Slc25a51 Mitochondrial nicotinamide adenine dinucleotide transporter SLC25A51, Rattus norvegicus [Q52KK3]

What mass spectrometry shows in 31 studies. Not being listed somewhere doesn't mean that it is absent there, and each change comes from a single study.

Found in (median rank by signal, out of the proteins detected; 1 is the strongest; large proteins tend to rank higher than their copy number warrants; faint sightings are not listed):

- frontal cortex | #1500 of 6700 (1 study)
- kidney tubules | #1400 of 5900 (1 study)
- heart ventricle | #1200 of 2100 (1 study)
- glomerulus | #2000 of 6200 (1 study)
- brain | #1900 of 5700 (2 studies, 1500 to 2400)
- spinal cord | #2200 of 5700 (4 studies, 1400 to 4100)
- kidney | #2700 of 7600 (2 studies, 2300 to 3000)
- INS-1 832/13 cells | #1800 of 3200 (1 study)
- heart | #2400 of 5500 (4 studies, 1200 to 3300)
- lateral septum | #2100 of 3800 (1 study)
- hippocampus | #2500 of 5600 (5 studies, 2200 to 3200)
- heart left ventricle | #2000 of 3600 (2 studies, 1900 to 2200)
- left ventricle | #2600 of 5400 (1 study)
- cerebral cortex | #2400 of 3900 (1 study)
- medial amygdala | #2600 of 4500 (1 study)
- right ventricle | #2900 of 5300 (1 study)
- atrial cardiomyocytes | #2600 of 4400 (1 study)
- medial prefrontal cortex | #2800 of 4500 (1 study)
- left atrium | #3400 of 5600 (1 study)
- right atrium | #3500 of 5700 (1 study)
- INS-1E cells | #4800 of 10000 (1 study)
- cultured neuronal cells | #4000 of 6300 (1 study)
- neurointermediate lobe of pituitary | #4600 of 7800 (1 study)
- primitive heart tube | #4900 of 7100 (1 study)

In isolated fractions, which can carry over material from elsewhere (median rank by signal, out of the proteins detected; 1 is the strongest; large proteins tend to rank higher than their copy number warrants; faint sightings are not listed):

- frontal cortex, synaptosomes | #1000 of 6700 (1 study)
- INS-1E cells, membranes | #2500 of 9300 (1 study)

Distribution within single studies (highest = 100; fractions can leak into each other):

- fractions of INS-1E cells: membranes 100, nucleus 63, whole 35

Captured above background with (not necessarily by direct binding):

- streptavidin pull-downs of pacSph-labelled sphingolipid-protein complexes from Sgpl1-knockout rat Ins1E cells; UV crosslinking vs no UV, after pacSph labelling: 6.9x (n=4, technical repeats)

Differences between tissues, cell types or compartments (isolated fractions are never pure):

- Rattus norvegicus INS-1E cells; membrane fraction vs total lysate: 2.3x higher (n=3)
- Rattus norvegicus INS-1E cells; nucleus vs total lysate: 1.7x higher (n=3)
- Rattus norvegicus; tubules vs glomeruli, after ex vivo perifusion: 1.8x higher (n=3)
- heart tissue of rats; left atrium vs left ventricle: 1.7x lower (n=3)